moaC – Cyclic pyranopterin monophosphate synthase, Escherichia coli [P0A738]

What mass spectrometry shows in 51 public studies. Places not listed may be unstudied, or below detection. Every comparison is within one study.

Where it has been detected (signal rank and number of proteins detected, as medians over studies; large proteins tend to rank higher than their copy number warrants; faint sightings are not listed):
  cultured cells (Escherichia coli with Escherichia virus T7): rank 800 of 2700 (1 study)
  cultured cells (Escherichia coli with Eggerthella lenta): rank 730 of 1300 (1 study)
  cultured cells: rank 960 of 1900 (44 studies, middle half 850 to 1100)
  cultured cells (Escherichia coli with Escherichia phage hildybeyeler): rank 1100 of 2400 (1 study)
  biofilm: rank 1300 of 2200 (2 studies, 1000 to 1500)

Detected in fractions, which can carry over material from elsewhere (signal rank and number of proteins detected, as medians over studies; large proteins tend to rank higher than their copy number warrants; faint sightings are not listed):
  cultured cells, insoluble fraction: rank 490 of 2200 (1 study)
  cultured cells, soluble fraction: rank 490 of 2100 (1 study)

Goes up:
  fur ryhB double deletion vs wild type, aerobic growth, in uropathogenic Escherichia coli CFT073 cells grown in MOPS glucose minimal medium: 2.2× (n=3)
  fur deletion vs wild type, aerobic growth, in Escherichia coli K-12 MG1655 cells grown in MOPS glucose minimal medium: 3.7× (n=3)
  fur ryhB double deletion vs wild type, aerobic growth, in Escherichia coli K-12 MG1655 cells grown in MOPS glucose minimal medium: 3.2× (n=3)
  90 min outgrowth vs stationary phase (0 min), in Escherichia coli K-12 cells growing in LB: 3.8× (n=2)
  5x rnpA49 amplification vs rnpA49 parent, both at 40 C, in Escherichia coli K-12 MG1655 cultures: 1.5× (n=2)
  tusA deletion vs wild type, in Escherichia coli BW25113 cells grown anaerobically in LB with nitrate: 1.9× (n=3)
  K4M-derived strains (cnFDH) vs K4e parent (psFDH), during mevalonate production, in formatotrophic engineered Escherichia coli strains carrying a mevalonate pathway plasmid, grown on formate and glucose: 2.4× (n=4)
  K4M* strain vs K4e parental strain, during mevalonate production, in engineered formatotrophic Escherichia coli K4 strains carrying the mevalonate pathway plasmid: 2.2× (n=4)
  evolved K4Me1 vs K4e parental strain, during mevalonate production, in engineered formatotrophic Escherichia coli K4 strains carrying the mevalonate pathway plasmid: 2.3× (n=4)
  evolved K4Me2 vs K4e parental strain, during mevalonate production, in engineered formatotrophic Escherichia coli K4 strains carrying the mevalonate pathway plasmid: 2.4× (n=4)
  Resc4 expression vs natural metC expression, in soluble fraction of E. coli delta metC cells grown in minimal medium to stationary phase: 2.9× (n=3)
  EPEC-1 TirAA infection (2 h) vs uninfected, in human SNU-C5 colorectal cancer cells: 16× (n=2)

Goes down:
  periplasmic hGH production (DsbA signal peptide) vs empty vector, in Escherichia coli W3110 Δrha cells carrying a rhamnose-inducible expression vector, grown in LB: 2.4× (n=3)
  aerobic vs anaerobic growth, wild type, in Escherichia coli K-12 MG1655 cells grown in MOPS glucose minimal medium: 1.8× (n=3)
  mnmA deletion vs wild type, in Escherichia coli BW25113 cells grown anaerobically in LB with nitrate: 1.9× (n=3)
  2,2'-dipyridyl (iron chelation) vs no chelator, in tusA deletion, in Escherichia coli BW25113 cells grown anaerobically in LB with nitrate: 1.7× (n=3)
  glucose plus casamino acids vs glucose only, wild type, in Escherichia coli BW25113 cells grown in M9 minimal medium: 1.6× (n=3)
  glucose plus casamino acids vs glucose only, argR deletion, in Escherichia coli BW25113 cells grown in M9 minimal medium: 2× (n=3)